Title: Macaca mulatta FLNB – Filamin B

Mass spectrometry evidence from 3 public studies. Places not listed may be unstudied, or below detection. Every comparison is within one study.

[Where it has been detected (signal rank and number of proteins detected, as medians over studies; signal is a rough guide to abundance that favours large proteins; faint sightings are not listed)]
- cecum  #110 of 6500 (1 study)
- femoral vein  #84 of 3300 (1 study)
- aortic arch  #110 of 4800 (1 study)
- carotid artery  #120 of 4500 (1 study)
- uterus  #150 of 4800 (1 study)
- spleen  #350 of 6400 (1 study)
- duodenum  #350 of 5900 (1 study)
- stomach  #390 of 6600 (1 study)
- skin of back  #380 of 5300 (1 study)
- ovary  #350 of 4400 (1 study)
- thyroid gland  #380 of 5000 (1 study)
- facial skin  #320 of 3400 (1 study)
- ileocecum  #400 of 5300 (1 study)
- lung  #570 of 6200 (1 study)
- thymus  #610 of 6800 (1 study)
- fallopian tube  #630 of 6400 (1 study)
- kidney  #690 of 5900 (1 study)
- pancreas  #660 of 5300 (1 study)
- liver  #660 of 4900 (1 study)
- adrenal gland  #830 of 7100 (1 study)
- pituitary gland  #930 of 7200 (1 study)
- femoral artery  #680 of 3500 (1 study)
- seminal plasma  #1000 of 1600 (1 study)
- skeletal muscle  #1400 of 2000 (1 study)
- heart  #2000 of 3300 (1 study)
- hypothalamus  #2800 of 6100 (1 study)
- hippocampus  #3100 of 5800 (1 study)
- frontal pole  #3700 of 6000 (1 study)
- supramarginal gyrus  #4100 of 6200 (1 study)

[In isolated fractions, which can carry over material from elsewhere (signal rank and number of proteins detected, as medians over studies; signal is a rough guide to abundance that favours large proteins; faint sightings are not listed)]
- amniotic fluid, depleted of abundant proteins  #270 of 1300 (1 study)

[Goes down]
- gestation day 135 vs day 110, in albumin-depleted amniotic fluid from pregnant rhesus macaques: 1.4× (n=7)